## COPA Coatomer subunit alpha in Oryctolagus cuniculus

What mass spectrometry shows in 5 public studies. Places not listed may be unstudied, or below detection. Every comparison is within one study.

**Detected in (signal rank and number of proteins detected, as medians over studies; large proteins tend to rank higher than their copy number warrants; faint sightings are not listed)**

- heart left ventricle  no. 380 of 4300 (1 study)
- liver  no. 340 of 800 (2 studies, 330 to 350)
- liver (Oryctolagus cuniculus with Rabbit haemorrhagic disease virus)  no. 580 of 1200 (1 study)

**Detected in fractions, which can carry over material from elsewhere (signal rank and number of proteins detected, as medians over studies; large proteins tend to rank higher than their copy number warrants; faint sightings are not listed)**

- sperm, membranes  no. 170 of 680 (1 study)